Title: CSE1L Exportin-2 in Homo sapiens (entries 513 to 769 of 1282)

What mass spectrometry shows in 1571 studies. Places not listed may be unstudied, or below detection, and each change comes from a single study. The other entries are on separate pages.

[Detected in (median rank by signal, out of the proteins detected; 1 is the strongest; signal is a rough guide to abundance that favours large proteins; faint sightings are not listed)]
• iPSC-derived macrophages [rank 430 of 4500 (4 studies, 32 to 850)]
• iPSC-derived retinal pigment epithelium [rank 560 of 7600 (1 study)]
• epidermal keratinocytes [rank 350 of 2900 (3 studies, 280 to 1500)]
• iPSC-derived midbrain progenitor cells [rank 520 of 6700 (1 study)]
• cancer-associated fibroblasts [rank 530 of 6700 (2 studies, 500 to 560)]
• amygdala [rank 270 of 1700 (1 study)]
• BPH1 cells [rank 260 of 1600 (1 study)]
• telencephalic organoids [rank 500 of 5900 (1 study)]
• ovarian carcinoma [rank 430 of 4400 (1 study)]
• Huh-7 Lunet cells [rank 340 of 2700 (1 study)]
• meibomian gland carcinoma cells [rank 400 of 3800 (1 study)]
• tumor [rank 530 of 6200 (1 study)]
• macrophages [rank 400 of 3600 (2 studies, 210 to 590)]
• Huh7 cells (Homo sapiens with Poliovirus) [rank 280 of 1800 (1 study)]
• HGEK-16 gingival keratinocytes (Homo sapiens with Aggregatibacter actinomycetemcomitans) [rank 390 of 3300 (1 study)]
• HL-60 cells [rank 460 of 4600 (6 studies, 23 to 2000)]
• THP-1 cells [rank 450 of 4400 (19 studies, middle half 250 to 490)]
• RH36 cells [rank 440 of 4300 (1 study)]
• stem cell-derived islets [rank 460 of 4700 (1 study)]
• HCC1937 cells [rank 430 of 4100 (1 study)]
• bone marrow stromal stem cells [rank 410 of 3700 (1 study)]
• HEL cells [rank 500 of 5500 (1 study)]
• pancreatic cancer cells [rank 540 of 6300 (3 studies, 13 to 550)]
• endothelial colony forming cells [rank 620 of 8300 (1 study)]
• pluripotent stem cells [rank 520 of 5600 (1 study)]
• bone marrow mesenchymal stem cells [rank 440 of 4000 (3 studies, 130 to 1200)]
• HGEK-16 gingival keratinocytes [rank 380 of 3100 (1 study)]
• cultured adipocytes [rank 540 of 6000 (1 study)]
• CD8+ CAR-T cells [rank 560 of 6400 (1 study)]
• foreskin fibroblasts [rank 390 of 3000 (3 studies, 230 to 490)]
• blood outgrowth endothelial cells [rank 650 of 8300 (1 study)]
• blastocyst [rank 540 of 5800 (1 study)]
• H460 cells [rank 490 of 4800 (2 studies, 310 to 670)]
• HFFF2 cells [rank 580 of 6700 (1 study)]
• pericytes (Homo sapiens with Severe acute respiratory syndrome coronavirus 2) [rank 580 of 6500 (1 study)]
• MDA-MB-415 cells [rank 460 of 4000 (1 study)]
• myoblasts [rank 370 of 2700 (2 studies, 120 to 620)]
• kidney cortex [rank 570 of 6200 (1 study)]
• HGEK-16 gingival keratinocytes (Homo sapiens with Aggregatibacter aphrophilus) [rank 420 of 3300 (1 study)]
• patient-derived tumoroids [rank 600 of 6600 (1 study)]
• bone marrow reticulocytes [rank 310 of 1700 (1 study)]
• HMEC-1 cells [rank 430 of 3300 (1 study)]
• dental pulp stem cells [rank 490 of 4400 (1 study)]
• skin tumor [rank 600 of 6500 (1 study)]
• pancreatic neuroendocrine neoplasm [rank 630 of 7000 (1 study)]
• NBL-S cells [rank 470 of 3900 (1 study)]
• mobilized peripheral blood CD34+ cells [rank 680 of 8300 (1 study)]
• brain organoids (Homo sapiens with Oropouche virus) [rank 540 of 5200 (1 study)]
• coronary artery endothelial cells [rank 470 of 3900 (4 studies, 63 to 940)]
• HFFF-TERT fibroblasts (Homo sapiens with human cytomegalovirus) [rank 580 of 5800 (1 study)]
• skin fibroblasts [rank 490 of 3900 (10 studies, middle half 220 to 600)]
• breast [rank 590 of 5900 (3 studies, 440 to 1500)]
• BEAS-2B cells [rank 390 of 2500 (3 studies, 200 to 430)]
• MO3.13 cells [rank 330 of 1800 (4 studies, 89 to 500)]
• HFF cells infected with parasites (Toxoplasma gondii with Homo sapiens) [rank 500 of 4000 (1 study)]
• hepatocyte-like cells [rank 450 of 3300 (1 study)]
• peripheral blood leukocytes [rank 510 of 4100 (1 study)]
• articular chondrocytes [rank 680 of 7200 (1 study)]
• MDA-MB-435 cells [rank 360 of 2000 (1 study)]
• hepatocytes [rank 480 of 3500 (7 studies, 59 to 1100)]
• embryo [rank 280 of 1200 (1 study)]
• sperm [rank 460 of 3300 (8 studies, middle half 280 to 600)]
• neuroepithelial stem cells [rank 460 of 3200 (1 study)]
• BeWo b30 cells [rank 510 of 4000 (1 study)]
• umbilical vein endothelial cells [rank 520 of 4100 (6 studies, 210 to 620)]
• leukemic stem/progenitor cells [rank 720 of 7800 (1 study)]
• HEK293T cells (Homo sapiens with Human immunodeficiency virus 1) [rank 230 of 800 (1 study)]
• limbal epithelial stem cells [rank 520 of 4100 (1 study)]
• HK-2 cells [rank 560 of 4600 (2 studies, 260 to 860)]
• HCC827 cells [rank 560 of 4500 (2 studies, 140 to 980)]
• QH cells [rank 500 of 3500 (1 study)]
• bronchial epithelial cells (Homo sapiens with Severe acute respiratory syndrome-related coronavirus) [rank 620 of 5400 (1 study)]
• AML blasts [rank 640 of 5800 (2 studies, 23 to 1200)]
• HEK293T cells (Homo sapiens with Human immunodeficiency virus 2) [rank 240 of 820 (1 study)]
• HCC38 cells [rank 260 of 960 (1 study)]
• 3D intestinal model [rank 280 of 1100 (1 study)]
• OCI-AML3 cells [rank 610 of 5200 (2 studies, 110 to 1100)]
• reticulocytes [rank 290 of 1200 (1 study)]
• naive B cells [rank 490 of 3300 (2 studies, 140 to 850)]
• Hs68 cells [rank 290 of 1200 (1 study)]
• premotor cortex [rank 530 of 3700 (1 study)]
• cerebral thrombus [rank 200 of 530 (1 study)]
• blood neutrophils [rank 540 of 3800 (9 studies, middle half 390 to 1100)]
• chronic lymphocytic leukemia cells [rank 540 of 3800 (3 studies, 370 to 810)]
• NLF cells [rank 520 of 3600 (1 study)]
• SCC-25 cells [rank 500 of 3300 (1 study)]
• fibroblasts (Homo sapiens with Human betaherpesvirus 5) [rank 730 of 6900 (1 study)]
• liver metastasis [rank 740 of 7000 (1 study)]
• CD4+ CAR-T cells [rank 630 of 5100 (1 study)]
• synovial membrane [rank 740 of 7000 (1 study)]
• CD4+ T cells [rank 640 of 5200 (4 studies, 33 to 1100)]
• AML cells [rank 700 of 6000 (3 studies, 530 to 990)]
• intrahepatic cholangiocarcinoma cell lines [rank 460 of 2700 (1 study)]
• monocytes (Homo sapiens with Zika virus) [rank 480 of 2800 (1 study)]
• bronchial epithelial cells (Homo sapiens with Severe acute respiratory syndrome coronavirus 2) [rank 670 of 5400 (1 study)]
• granulosa cells [rank 580 of 4000 (4 studies, 240 to 1400)]
• NUGC-4 cells [rank 440 of 2300 (1 study)]
• iPSC-derived neural stem cells [rank 360 of 1500 (1 study)]
• hippocampal graft (Homo sapiens with Mus musculus) [rank 820 of 7600 (1 study)]
• MUTZ-3 cells [rank 600 of 4200 (1 study)]
• bronchial epithelial cells [rank 570 of 3700 (3 studies, 440 to 860)]
• PANC-1 and stellate cell co-culture [rank 440 of 2200 (1 study)]
• hTERT-BJ-5ta fibroblasts [rank 450 of 2300 (1 study)]
• IMR-90 cells [rank 820 of 7500 (1 study)]
• epithelial cells [rank 510 of 2900 (1 study)]
• gingival fibroblasts (Homo sapiens with Human alphaherpesvirus 1) [rank 690 of 5200 (1 study)]
• neutrophils [rank 510 of 2900 (5 studies, 83 to 1700)]
• SNU-387 cells [rank 760 of 6300 (2 studies, 620 to 890)]
• H1975 cells [rank 530 of 3000 (1 study)]
• AC16 cells (Homo sapiens with Severe acute respiratory syndrome coronavirus 2) [rank 640 of 4400 (1 study)]
• dermal fibroblasts [rank 710 of 5300 (10 studies, middle half 460 to 920)]
• CaOV3 cells [rank 690 of 5000 (1 study)]
• KM12 cells [rank 720 of 5500 (2 studies, 320 to 1100)]
• bone marrow mesenchymal stromal cells [rank 680 of 4800 (2 studies, 370 to 1000)]
• aortic smooth muscle cells [rank 710 of 5300 (1 study)]
• epidermis of skin equivalent [rank 600 of 3700 (1 study)]
• breast cell lines [rank 480 of 2300 (1 study)]
• vertebra bone marrow [rank 730 of 5400 (1 study)]
• OV231 cells [rank 840 of 7200 (1 study)]
• esophageal epithelium [rank 500 of 2500 (1 study)]
• 3D intestinal model (Homo sapiens with Entamoeba histolytica) [rank 350 of 1200 (1 study)]
• adipocytes [rank 610 of 3700 (2 studies, 510 to 720)]
• HK-2 cells (Homo sapiens with Severe acute respiratory syndrome coronavirus 2) [rank 660 of 4300 (1 study)]
• iPSC-derived neural stem cells (Homo sapiens with Dengue virus) [rank 390 of 1500 (1 study)]
• low-grade serous ovarian carcinoma cell lines [rank 750 of 5500 (1 study)]
• astrocytes (Homo sapiens with Severe acute respiratory syndrome coronavirus 2) [rank 760 of 5600 (1 study)]
• colon [rank 680 of 4300 (8 studies, middle half 530 to 970)]
• N/TERT-1 keratinocytes [rank 850 of 6900 (1 study)]
• double-positive cells [rank 780 of 5800 (1 study)]
• THP-1 cells (Homo sapiens with Mycobacterium marinum) [rank 570 of 3100 (1 study)]
• pancreatic islets [rank 710 of 4700 (3 studies, 600 to 820)]
• MEG-01 cells [rank 890 of 7300 (2 studies, 430 to 1400)]
• CD4+CCR6+ T cells [rank 740 of 5000 (1 study)]
• prefrontal cortex [rank 740 of 4900 (2 studies, 610 to 860)]
• colon mucosa [rank 640 of 3700 (4 studies, 280 to 780)]
• paraganglioma [rank 620 of 3500 (1 study)]
• skeletal muscle myotubes [rank 620 of 3400 (2 studies, 450 to 790)]
• MD55A3 cells [rank 940 of 7700 (1 study)]
• epidermis [rank 510 of 2300 (3 studies, 330 to 640)]
• iPSC-derived endothelial cells [rank 880 of 6700 (1 study)]
• brainstem organoids [rank 590 of 3000 (1 study)]
• astrocytes [rank 680 of 4000 (3 studies, 190 to 930)]
• BT40 cells [rank 740 of 4600 (1 study)]
• peripheral blood mononuclear cells [rank 840 of 5900 (5 studies, 430 to 1300)]
• pancreatic tumor [rank 780 of 5100 (4 studies, 130 to 970)]
• lung microvascular endothelial cells [rank 740 of 4600 (1 study)]
• breast tumor [rank 700 of 4100 (7 studies, 430 to 1300)]
• BJ fibroblasts [rank 550 of 2500 (1 study)]
• neurons [rank 840 of 5800 (1 study)]
• myoblasts (Homo sapiens with Zika virus) [rank 630 of 3300 (1 study)]
• luminal progenitor cells [rank 840 of 5800 (1 study)]
• exocrine pancreas [rank 860 of 5800 (2 studies, 790 to 940)]
• duodenum [rank 390 of 1200 (1 study)]
• CHP-212 cells [rank 500 of 1900 (1 study)]
• thymus [rank 630 of 3100 (1 study)]
• iPSC-derived neural stem cells (Homo sapiens with Zika virus) [rank 440 of 1500 (1 study)]
• OCI cells [rank 610 of 2900 (1 study)]
• dentate gyrus [rank 800 of 4900 (1 study)]
• transplanted colon organoids [rank 790 of 4700 (1 study)]
• SK-N-SH cells (Homo sapiens with Severe acute respiratory syndrome coronavirus 2) [rank 780 of 4600 (1 study)]
• KMS-34 cells [rank 780 of 4700 (1 study)]
• esophagus [rank 670 of 3400 (5 studies, 290 to 870)]
• astrocytes (Homo sapiens with Human immunodeficiency virus 1 with Severe acute respiratory syndrome coronavirus 2) [rank 860 of 5600 (1 study)]
• parietal cortex [rank 700 of 3700 (1 study)]
• kidney tubulointerstitium [rank 970 of 6800 (1 study)]
• SU-DIPGXIII cells [rank 600 of 2600 (1 study)]
• skin [rank 690 of 3400 (11 studies, middle half 280 to 850)]
• coronary artery smooth muscle cells [rank 710 of 3600 (2 studies, 580 to 840)]
• bone marrow stromal cells [rank 630 of 2800 (2 studies, 330 to 930)]
• red blood cells [rank 340 of 800 (4 studies, 260 to 390)]
• small airway [rank 620 of 2600 (1 study)]
• bile [rank 550 of 2000 (2 studies, 71 to 1000)]
• T cells [rank 740 of 3700 (7 studies, 98 to 920)]
• heart left ventricle [rank 800 of 4300 (4 studies, 620 to 1100)]
• differentiated neurons [rank 690 of 3200 (1 study)]
• thyroid gland [rank 770 of 4000 (3 studies, 220 to 1100)]
• OMM2.3 cells [rank 700 of 3300 (1 study)]
• maternal-fetal contact region [rank 430 of 1200 (1 study)]
• honeycomb cyst airway [rank 740 of 3500 (1 study)]
• adrenal medulla [rank 620 of 2400 (1 study)]
• cardiac microtissue [rank 720 of 3300 (1 study)]
• synovial fibroblasts [rank 810 of 4100 (2 studies, 320 to 1300)]
• colorectal adenoma [rank 910 of 5200 (2 studies, 600 to 1200)]
• endometrium [rank 800 of 4000 (1 study)]
• white matter [rank 650 of 2600 (5 studies, 130 to 820)]
• RT-112 cells [rank 650 of 2600 (2 studies, 76 to 1200)]
• cerebellum [rank 780 of 3700 (5 studies, 430 to 1200)]
• Huh7 cells (Homo sapiens with Zika virus) [rank 550 of 1800 (1 study)]
• bone marrow [rank 820 of 3800 (2 studies, 550 to 1100)]
• AMO-1 cells [rank 840 of 3900 (2 studies, 700 to 980)]
• meninges [rank 700 of 2800 (2 studies, 280 to 1100)]
• tonsil [rank 800 of 3600 (2 studies, 730 to 880)]
• temporal cortex [rank 930 of 4800 (2 studies, 880 to 980)]
• 3D bone model [rank 780 of 3300 (1 study)]
• bronchoalveolar lavage fluid [rank 770 of 3200 (2 studies, 400 to 1100)]
• iPSC-derived astrocytes [rank 1100 of 6800 (4 studies, 800 to 2400)]
• HepaRG cells [rank 650 of 2200 (3 studies, 450 to 690)]
• kidney organoids [rank 860 of 3800 (2 studies, 770 to 960)]
• Purkinje cells [rank 810 of 3400 (1 study)]
• brainstem [rank 880 of 4000 (1 study)]
• vertebra [rank 1100 of 5700 (1 study)]
• substantia nigra [rank 990 of 5000 (2 studies, 940 to 1000)]
• proximal tubular epithelial cells [rank 1100 of 6400 (1 study)]
• nasal epithelium ALI culture [rank 930 of 4300 (1 study)]
• nasal mucosa [rank 900 of 4000 (1 study)]
• nasal epithelium ALI culture (Homo sapiens with Severe acute respiratory syndrome coronavirus 2) [rank 940 of 4300 (1 study)]
• olfactory neuroepithelial cells [rank 770 of 2900 (1 study)]
• prostate cancer organoids [rank 1200 of 7100 (1 study)]
• monocytes [rank 790 of 2900 (4 studies, 580 to 1100)]
• retina [rank 930 of 4100 (2 studies, 540 to 1300)]
• skeletal muscle organoids [rank 440 of 920 (1 study)]
• adrenal gland [rank 1200 of 6900 (2 studies, 1100 to 1400)]
• pelvis [rank 1100 of 5400 (1 study)]
• skin organoid epidermis [rank 1200 of 7100 (1 study)]
• cerebral cortex [rank 1100 of 5500 (5 studies, 180 to 1800)]
• perirhinal cortex [rank 1000 of 4900 (1 study)]
• brain [rank 990 of 4500 (4 studies, 480 to 1500)]
• cardiac fibroblasts [rank 840 of 3200 (2 studies, 170 to 1500)]
• pancreas [rank 1000 of 4500 (5 studies, 380 to 1500)]
• VL-17A cells [rank 1200 of 6100 (1 study)]
• LGG275 astrocytoma cells [rank 1100 of 5300 (1 study)]
• left ventricle myocardium [rank 790 of 2700 (2 studies, 530 to 1000)]
• skeletal muscle [rank 700 of 2200 (15 studies, middle half 430 to 940)]
• SGBS preadipocytes [rank 780 of 2600 (1 study)]
• cardiac organoids [rank 1100 of 5200 (2 studies, 1100 to 1200)]
• iPSC-derived midbrain dopaminergic neurons [rank 1300 of 6800 (2 studies, 910 to 1600)]
• liver [rank 1100 of 4700 (19 studies, middle half 780 to 1500)]
• brown adipocytes [rank 860 of 3100 (1 study)]
• platelets [rank 920 of 3500 (5 studies, 380 to 1200)]
• CA1 region of hippocampus [rank 1100 of 5300 (1 study)]
• B cells [rank 840 of 2900 (3 studies, 760 to 1600)]
• HCT-15 cells [rank 1200 of 5900 (2 studies, 210 to 2200)]
• CD8+ T cell clones [rank 840 of 2800 (1 study)]
• blood platelets [rank 810 of 2600 (4 studies, 270 to 1200)]
• Huh7 cells (Homo sapiens with Dengue virus) [rank 680 of 1800 (1 study)]
• kidney [rank 970 of 3600 (6 studies, 330 to 1700)]
• soleus muscle [rank 1100 of 4700 (2 studies, 1100 to 1200)]
• metastatic tumor [rank 750 of 2100 (1 study)]
• WI-38 cells [rank 830 of 2500 (1 study)]
• mitral valve [rank 910 of 3000 (1 study)]
• temporal artery [rank 1100 of 4200 (1 study)]
• pelvis bone marrow [rank 1200 of 5500 (1 study)]
• olfactory bulb [rank 920 of 3000 (2 studies, 830 to 1000)]
• ascending colon [rank 800 of 2300 (1 study)]
• skull bone marrow [rank 1100 of 4300 (1 study)]
• skull [rank 1100 of 4200 (2 studies, 780 to 1400)]
• dermis [rank 850 of 2500 (2 studies, 400 to 1300)]
• visceral adipose tissue [rank 830 of 2400 (2 studies, 660 to 990)]
• anterior lens capsule [rank 1300 of 5500 (1 study)]
• carotid atherosclerotic plaque [rank 1100 of 4400 (1 study)]
• mature monocyte-derived dendritic cells (Homo sapiens with human herpesvirus 1) [rank 1100 of 3800 (1 study)]
• olfactory mucosa [rank 990 of 3300 (1 study)]
• skeletal muscle fibers [rank 850 of 2400 (5 studies, 670 to 1100)]
• mature monocyte-derived dendritic cells [rank 1100 of 3800 (1 study)]
• monocyte-derived macrophages [rank 1200 of 5000 (8 studies, middle half 900 to 1700)]
• OSU-CLL cells [rank 510 of 840 (1 study)]
• monocyte-derived mature dendritic cells (Homo sapiens with Human alphaherpesvirus 1) [rank 1100 of 3900 (1 study)]